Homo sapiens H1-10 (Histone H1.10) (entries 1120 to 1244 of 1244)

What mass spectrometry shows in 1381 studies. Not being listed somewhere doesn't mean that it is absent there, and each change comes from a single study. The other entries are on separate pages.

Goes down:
* radioresistant OE33R vs parental radiosensitive OE33P, in human OE33 oesophageal adenocarcinoma cells: 1.8-fold (n=4)
* RMC-7977 (168 h) vs DMSO, in human PANC-1 pancreatic cancer cells: 1.5-fold (n=3)
* 500 nM brequinar (24 h) vs DMSO, in human PaTu-8902 pancreatic cancer cells: 1.6-fold (n=3)
* 5 uM brequinar (24 h) vs DMSO, in human PaTu-8902 pancreatic cancer cells: 1.5-fold (n=3)
* 500 nM brequinar (7 days) vs DMSO, in human PaTu-8902 pancreatic cancer cells: 1.3-fold (n=3)
* 5 uM brequinar (7 days) vs DMSO, in human PaTu-8902 pancreatic cancer cells: 1.4-fold (n=3)
* PC3 prostate cancer cells vs benign RWPE-1 cells, both in MEM, in human PC3 prostate cancer cells vs human RWPE-1 benign prostate epithelial cells: 4.2-fold (n=3)
* signet ring carcinoma cells vs non-cancerous epithelial cells, in laser-microdissected cells from formalin-fixed prostate tissue of a patient with signet ring cell carcinoma: 2.7-fold (n=3)
* day 18 vs day 0 of neuronal induction, 3D culture, in human ReNcell neural stem cells differentiated into neurons: 1.8-fold (n=2)
* 12 h after enzymatic dissociation vs undissociated monolayer, in human induced pluripotent stem cell-derived retinal pigment epithelium monolayers: 1.5-fold (n=3)
* 48 h after enzymatic dissociation vs undissociated monolayer, in human induced pluripotent stem cell-derived retinal pigment epithelium monolayers: 1.4-fold (n=3)
* palbociclib 6 days vs 2 days, in human RPE1 cells arrested in G1 with palbociclib: 1.3-fold (n=3)
* palbociclib alone (enlarged) vs palbociclib plus Torin1 for 6 days, in human RPE1 cells arrested in G1 with palbociclib: 4.1-fold (n=3)
* enlarged cells vs contact-inhibited cells, both in palbociclib for 6 days, in human RPE1 cells arrested in G1 with palbociclib: 2.3-fold (n=3)
* heterozygous USP7 knockout vs wild type, undifferentiated, in human SH-SY5Y neuroblastoma cells: 1.6-fold (n=3)
* FT671 vs DMSO, undifferentiated, in human SH-SY5Y neuroblastoma cells: 2.4-fold (n=3)
* differentiation for 10 days vs undifferentiated, wild type, in human SH-SY5Y neuroblastoma cells: 1.7-fold (n=3)
* 7 days after wounding vs 1 day after wounding, in full-thickness skin biopsies from leg wounds of healthy older adults: 1.4-fold (n=14)
* VZV infection (22 h) vs uninfected, in human SK-N-BE2 neuroblastoma cells: 1.6-fold (n=4)
* MZ1-resistant vs parental, in human SUM159 breast cancer cells: 1.8-fold (n=4)
* chronic vs acute stimulation at day 6, in in vitro stimulated primary human T cells: 2.2-fold (n=3)
* chronic vs acute stimulation at day 8, in in vitro stimulated primary human T cells: 2.5-fold (n=3)
* TNF plus cycloheximide (24 h) vs before treatment, in culture supernatant of human THP-1 cells: 2.8-fold (n=4)
* DON vs untreated, in human U1 promonocytic cells latently infected with HIV-1: 1.6-fold (n=3)
* DON plus prostratin vs untreated, in human U1 promonocytic cells latently infected with HIV-1: 1.5-fold (n=3)
* temozolomide for 6 days vs untreated, in human U251 glioblastoma cells under continuous temozolomide treatment: 2.1-fold (n=5)
* temozolomide for 10 days vs untreated, in human U251 glioblastoma cells under continuous temozolomide treatment: 1.8-fold (n=5)
* temozolomide for 13 days vs untreated, in human U251 glioblastoma cells under continuous temozolomide treatment: 1.6-fold (n=5)
* temozolomide for 21 days vs untreated, in human U251 glioblastoma cells under continuous temozolomide treatment: 2.6-fold (n=5)
* Nutlin-3a (24 h) vs DMSO, in RFX7 knock-out cells, in human U2OS osteosarcoma cells: 1.7-fold (n=10)
* TNF plus Smac mimetic plus IDN-6556 (7 h) vs untreated, in culture supernatant of human U937 cells: 2.6-fold (n=4)
* IDN-6556 added to TNF plus Smac mimetic (7 h), in culture supernatant of human U937 cells: 3.2-fold (n=4)
* DON vs untreated, in human U937 promonocytic cells: 1.3-fold (n=3)
* DON plus prostratin vs untreated, in human U937 promonocytic cells: 1.5-fold (n=3)
* TBXT-inhibiting DARPin D4 vs control DARPin E3_5, both with non-targeting sgRNA, in human UM-Chor1 chordoma cells expressing Cas9: 3-fold (n=3)
* TBXT-inhibiting DARPin D4 vs control DARPin E3_5, both with IGFBP3 knockout, in human UM-Chor1 chordoma cells expressing Cas9: 2.1-fold (n=3)
* 1 nM R1881 for 28 h vs DMSO, in human VCaP prostate cancer cells after 2 days in hormone-deprived medium: 1.9-fold (n=3)
* reconditioning with whole blood vs decellularized, in tissue-engineered human veins: 1.4-fold (n=15)
* etoposide-resistant WERI-ETOR vs parental WERI-RB1, in human WERI-RB1 retinoblastoma cells: 1.6-fold (n=5)
* aging vs control, in human WI-38 fibroblast cells: 5.8-fold
* miR-141 overexpression vs scrambled control, in human WPMY-1 prostate stromal cells: 1.7-fold (n=3)

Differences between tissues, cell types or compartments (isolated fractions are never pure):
* embryonal carcinoma cells vs foreskin fibroblasts, in Homo sapiens: quantified only in Fibroblasts (n=3)
* primary adipocytes vs stromal vascular fraction, in Homo sapiens: 17-fold lower (n=7)
* blood outgrowth endothelial cells vs umbilical vein endothelial cells, both untreated, in Homo sapiens: 2.5-fold lower (n=3)
* nucleus vs cytosol, resting cells, in Homo sapiens CD4+ T cells: 8.4-fold higher (n=3)
* CD8+ T cells vs B cells, in Homo sapiens: 1.6-fold higher (n=4)
* isolated cerebral vessels vs bulk cortical tissue, in cortical brain tissue of healthy adult humans: 4.2-fold higher (n=4)
* nucleus vs cytoplasm in mock-infected cells, in Homo sapiens cultured cells: 33-fold higher (n=4)
* cultured fibroblasts vs cultured keratinocytes, in Homo sapiens: 2.5-fold lower (n=5)
* embryonic stem cells vs foreskin fibroblasts, in Homo sapiens: 1.6-fold higher (n=3)
* FOXJ1-positive vs FOXJ1-negative epithelium, in laser-microdissected epithelial cells from human fallopian tube lesions and high-grade serous carcinoma: 1.6-fold higher (n=25)
* fibroblasts vs embryonic stem cells, in Homo sapiens: 3.7-fold higher (n=3)
* fibroblastic focus vs adjacent alveoli, in Homo sapiens: 2.4-fold lower (n=6)
* fibroblasts vs iPSCs, in Homo sapiens: 1.4-fold higher (n=3)
* foreskin fibroblasts vs H9 embryonic stem cells, in Homo sapiens: 1.5-fold lower (n=3)
* nuclear vs cytoplasmic fraction, mock-infected, in Homo sapiens foreskin fibroblasts: 34-fold higher (n=3)
* immortalized HCMEC/D3 cells vs primary HBMVEC, in Homo sapiens: 1.8-fold higher (n=3)
* nuclear fraction vs cytoplasmic fraction, in Homo sapiens HEK293F cells: 8.6-fold higher (n=4)
* microsomes vs cell lysate, in human HEK293T cells expressing cleavable epitope-tagged REEP5: 2.8-fold higher (n=3)
* microsomes vs cell lysate, in human HEK293T cells expressing cleavable epitope-tagged SEC61b: 5.2-fold higher (n=3)
* HLE cells vs PH5CH hepatocytes, in Homo sapiens: 6-fold lower (n=3)
* HT-29 cells vs iPSCs, in Homo sapiens: 1.7-fold higher (n=3)
* HUVECs vs iPSCs, in Homo sapiens: 6.7-fold lower (n=3)
* hiPS cells vs HEK293 cells, both carrying inducible KRAB-dCas9, in Homo sapiens: 1.7-fold lower (n=3)
* neurites vs somata, wild-type ZNF804A, in Homo sapiens iPSC-derived cortical neurons: 2.9-fold lower (n=5)
* 100,000 g pellet vs 10,000 g pellet, in extracellular vesicles from conditioned medium of human Jurkat cells: 11-fold higher (n=3)
* KURAMOCHI vs OVSAHO cells, in Homo sapiens: 4.7-fold lower (n=6)
* KURAMOCHI vs NIHOVCAR3 cells, in Homo sapiens: 8.7-fold lower (n=6)
* KURAMOCHI vs CAOV3 cells, in Homo sapiens: 1.6-fold lower (n=6)
* CD44-negative GLAST-negative oligodendrocyte-like cells vs CD44-positive GLAST-positive astrocyte-like cells, in sorted cells of the IDH1-mutant astrocytoma-derived line LGG275 after growth factor withdrawal: 2.5-fold higher (n=3)
* MoVes vs small EVs, in extracellular vesicles from human MDA-MB-231 breast cancer cells: 21-fold lower (n=3)
* hSYN1::dTomato+ neurons vs SOX2::EGFP+ progenitors at day 40, in Homo sapiens: 1.4-fold higher (n=3)
* stroma vs tumor epithelium, in Homo sapiens: 1.8-fold higher (n=15)
* PC3 vs 22RV1 cells, both vehicle controls in full medium, in Homo sapiens: 5.6-fold lower (n=2)
* RKO cells vs iPSCs, in Homo sapiens: 1.4-fold higher (n=3)
* tumor cell compartment vs stroma compartment, primary tumor, in Homo sapiens: 2.8-fold higher (n=12)
* spinal cord vs cerebral cortex, in formalin-fixed paraffin-embedded mid-gestation human fetal brain tissue (14-16 gestational weeks): 7.2-fold lower (n=6)
* small membrane-bound remnants vs cell lysate, in human SW480 colorectal cancer cells: 5.9-fold higher (n=3)
* visceral vs subcutaneous adipose tissue, in Homo sapiens: 1.7-fold higher (n=32)
* whole adipose tissue vs stromal vascular fraction, in Homo sapiens: 2.2-fold lower (n=7)
* white matter vs cortex in control brain, in laser-microdissected formalin-fixed post-mortem human brain tissue: 2.4-fold higher (n=3)

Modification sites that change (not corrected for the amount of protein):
* K143 acetylation (Q92522): MS-275 (3 µM, 24 h) vs untreated, in human HAP1 cells: 1.4-fold higher (n=3)
* K143 acetylation (Q92522): KANSL2 knockout vs wild type, in human JJN3 multiple myeloma cells: 1.5-fold lower (n=4)
* K195 acetylation (Q92522): MS-275 (3 µM, 24 h) vs untreated, in human HAP1 cells: 2.4-fold higher (n=3)
* K195 acetylation (Q92522): HDAC3 knockout with catalytically inactive HDAC3 vs wild type, in human HAP1 cells: 1.8-fold lower (n=3)
* K90 acetylation (Q92522): HDAC3 knockout with catalytically inactive HDAC3 vs wild type, in human HAP1 cells: 1.5-fold lower (n=3)
* S154 phosphorylation (Q92522): 30 min anti-IgM stimulation vs unstimulated, both with DMSO solvent, in human BL-2 Burkitt lymphoma cells: 1.8-fold higher (n=2)
* S2 phosphorylation (Q92522): 10% serum (10 min) vs untreated, in human cardiac myocytes (HCM) in culture: 1.9-fold lower (n=4)
* S2 phosphorylation (Q92522): orthochromatic stage vs polychromatophilic stage, in FACS-sorted erythroid cells from in vitro differentiation of human CD34+ hematopoietic stem and progenitor cells: 10-fold higher (n=4)
* S2 phosphorylation (Q92522): Salmonella infection (2 h) vs uninfected, in human HCT116 cells: 2.1-fold higher (n=3)
* S2 phosphorylation (Q92522): ARS-1620 (24 h) vs DMSO, in human MIA PaCa-2 pancreatic cancer cells grown in 3D ultra-low adherence culture: 4.1-fold higher (n=3)
* S2 phosphorylation (Q92522): 10% serum (10 min) vs untreated, in human ML-1 cells: 1.7-fold lower (n=4)
* S2 phosphorylation (Q92522): z-VAD-FMK added to carfilzomib vs carfilzomib alone, in human MM.1S multiple myeloma cells: 1.7-fold lower (n=3)
* S2 phosphorylation (Q92522): cisplatin for 24 h vs untreated, V5-CT45 cells, in human OVCAR5 ovarian cancer cells: 3-fold lower (n=4)
* S2 phosphorylation (Q92522): brigatinib (2.5 µM, 24 h) vs untreated, in human OVCAR-8 ovarian cancer cells: 1.7-fold higher (n=3)
* S2 phosphorylation (Q92522): vvDD-IL2 vaccinia virus infection vs mock, in human PANC-1 pancreatic carcinoma cells: 1.4-fold higher (n=4)
* S2 phosphorylation (Q92522): USP7 inhibitor (2 h) vs untreated, in human retinal pigment epithelial cells: 1.8-fold higher (n=3)
* S2 phosphorylation (Q92522): USP7 inhibitor (4 h) vs untreated, in human retinal pigment epithelial cells: 2.9-fold higher (n=2)
* S2 phosphorylation (Q92522): okadaic acid vs untreated, in human retinal pigment epithelial cells: 1.4-fold higher (n=3)
* S2 phosphorylation (Q92522): DYRK1A(WT)-SFB overexpression vs parental, in human RPE-1 retinal pigment epithelial cells: 2.7-fold lower (n=4)
* S2 phosphorylation (Q92522): kinase-dead DYRK1A(K188R)-SFB vs wild-type DYRK1A-SFB overexpression, in human RPE-1 retinal pigment epithelial cells: 1.5-fold higher (n=4)
* S2 phosphorylation (Q92522): 4 days vs 0 min of differentiation, in human pluripotent stem cells differentiating into cerebral organoids: 2.3-fold higher (n=4)
* S2 phosphorylation (Q92522): 8 days vs 0 min of differentiation, in human pluripotent stem cells differentiating into cerebral organoids: 3.1-fold higher (n=4)
* S2 phosphorylation (Q92522): TNF plus Smac mimetic plus IDN-6556 vs TNF plus Smac mimetic (3 h), in human U937 cells (control clones): 6.3-fold lower (n=7)
* S31 phosphorylation (Q92522): CT45 siRNA vs control siRNA, untreated, in human 59M ovarian cancer cells: 1.8-fold lower (n=4)
* S31 phosphorylation (Q92522): CT45 siRNA vs control siRNA, carboplatin, in human 59M ovarian cancer cells: 1.8-fold lower (n=4)
* S31 phosphorylation (Q92522): MRTX1257 (24 h) vs DMSO, in human NCI-H358 lung cancer cells: 1.8-fold lower (n=4)
* S31 phosphorylation (Q92522): monkeypox virus infection (24 h) vs mock, in human foreskin fibroblast HFF-1 cells: 2.2-fold lower (n=5)
* S31 phosphorylation (Q92522): activation for 6 h vs unstimulated, in human Jurkat T cells: 1.6-fold higher (n=3)
* S31 phosphorylation (Q92522): MRTX1257 (24 h) vs DMSO, in human MIA PaCa-2 pancreatic cancer cells: 1.7-fold lower (n=4)
* S31 phosphorylation (Q92522): z-VAD-FMK added to carfilzomib vs carfilzomib alone, in human MM.1S multiple myeloma cells: 1.6-fold lower (n=3)
* S31 phosphorylation (Q92522): cisplatin for 24 h vs untreated, V5 control cells, in human OVCAR5 ovarian cancer cells: 2.4-fold lower (n=4)
* S31 phosphorylation (Q92522): cisplatin for 24 h vs untreated, V5-CT45 cells, in human OVCAR5 ovarian cancer cells: 2.8-fold lower (n=4)
* S31 phosphorylation (Q92522): USP7 inhibitor (2 h) vs untreated, in human retinal pigment epithelial cells: 1.4-fold lower (n=3)
* S31 phosphorylation (Q92522): USP7 inhibitor (4 h) vs untreated, in human retinal pigment epithelial cells: 1.5-fold lower (n=2)
* S31 phosphorylation (Q92522): okadaic acid vs untreated, in human retinal pigment epithelial cells: 1.6-fold lower (n=3)
* S31 phosphorylation (Q92522): DYRK1B-SFB overexpression (doxycycline, 36 h) vs DYRK1B control line, in human RPE1 epithelial cells: 3.3-fold lower (n=2)
* S31 phosphorylation (Q92522): DYRK1A(WT)-SFB overexpression vs parental, in human RPE-1 retinal pigment epithelial cells: 6.2-fold lower (n=4)
* S31 phosphorylation (Q92522): kinase-dead DYRK1A(K188R)-SFB vs wild-type DYRK1A-SFB overexpression, in human RPE-1 retinal pigment epithelial cells: 4.3-fold higher (n=4)
* S31 phosphorylation (Q92522): 4 days vs 0 min of differentiation, in human pluripotent stem cells differentiating into cerebral organoids: 2-fold higher (n=4)
* S31 phosphorylation (Q92522): 8 days vs 0 min of differentiation, in human pluripotent stem cells differentiating into cerebral organoids: 2.3-fold higher (n=4)
* S31 phosphorylation (Q92522): 10 µM L41 (72 h) vs untreated, in human U251 glioblastoma cells: 2.6-fold higher (n=4)
* S31 phosphorylation (Q92522): DYRK1A knockdown (doxycycline 72 h) vs same cells without doxycycline, in human U251 glioblastoma cells carrying doxycycline-inducible shRNA: 2.3-fold higher (n=4)
* S31 phosphorylation (Q92522): DYRK1A shRNA vs scramble control, both with doxycycline for 48 h, in human U251 glioblastoma cells carrying doxycycline-inducible shRNA: 2-fold higher (n=4)
* S39 phosphorylation (Q92522): 18 nM carfilzomib (24 h) vs DMSO, in human MM.1S multiple myeloma cells: 11-fold higher (n=3)